# Caenorhabditis elegans fbp-1 Fructose-1,6-bisphosphatase isozyme 2

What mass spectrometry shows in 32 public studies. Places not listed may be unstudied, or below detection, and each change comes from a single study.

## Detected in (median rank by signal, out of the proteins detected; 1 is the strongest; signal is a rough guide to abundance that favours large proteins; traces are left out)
- dauer larva | #72 of 3100 (1 study)
- larva | #120 of 3300 (1 study)
- whole body | #280 of 4700 (7 studies, 130 to 1400)
- whole organism | #280 of 4100 (6 studies, 180 to 320)
- whole animal | #320 of 4700 (4 studies, 150 to 460)
- whole worm | #260 of 1400 (1 study)
- young adult | #410 of 3000 (4 studies, 220 to 690)
- gonad | #380 of 2500 (1 study)
- L4 larva | #320 of 1700 (1 study)
- adult worm | #560 of 2100 (1 study)
- embryo | #540 of 1900 (1 study)
- germline | #440 of 720 (1 study)
- intestine | #760 of 2100 (1 study)

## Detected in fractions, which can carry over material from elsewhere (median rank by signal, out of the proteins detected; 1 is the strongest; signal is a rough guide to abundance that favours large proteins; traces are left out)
- whole-animal lysate, insoluble fraction | #130 of 2700 (1 study)
- whole-animal lysate, soluble fraction | #180 of 4000 (1 study)
- whole animal, insoluble fraction | #220 of 3900 (1 study)
- whole animal, polysomes | #610 of 2900 (1 study)

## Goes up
- adult day 5 vs adult day 1 [single whole adult Caenorhabditis elegans worms]: 1.7x (n=11)
- added Sip1 vs no added chaperone [insoluble fraction of lysate from non-synchronized hsp-17 deletion Caenorhabditis elegans heated at 37 °C]: 1.7x (n=4)
- daf-2(e1370) vs wild type, both at day 15 of adulthood [whole adult C. elegans worms]: 2.4x (n=4)

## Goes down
- adult day 10 vs adult day 5 [single whole adult Caenorhabditis elegans worms]: 1.8x (n=10)
- day 6 vs day 0, wild type [insoluble protein aggregates from Caenorhabditis elegans]: 3.1x (n=3)
- added Hsp16.2 vs no added chaperone [insoluble fraction of lysate from non-synchronized hsp-17 deletion Caenorhabditis elegans heated at 37 °C]: 1.6x (n=4)
- day 15 vs day 1 of adulthood, wild type [whole adult C. elegans worms]: 3x (n=4)
- 200 µg/mL silica nanoparticles vs water mock control [whole 4-day-old adult Caenorhabditis elegans EG1285 unc-47p::GFP GABAergic reporter worms]: 1.6x (n=6)

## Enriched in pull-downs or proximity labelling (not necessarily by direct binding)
- anti-Lys48-linked polyubiquitin IP vs anti-FLAG control IP [immunoprecipitates from wild-type Caenorhabditis elegans at day 5 of adulthood]: 3.2x (n=3)
- TurboID::PRG-1 pull-down vs TurboID::PIE-1 3'UTR control [TurboID proximity-labelling pull-downs from adult Caenorhabditis elegans]: 2.5x (n=3)
- SUTU-7::TurboID pull-down vs rab-3 promoter TurboID control pull-down [streptavidin pull-downs from whole-worm lysates of Caenorhabditis elegans]: 6x (n=3)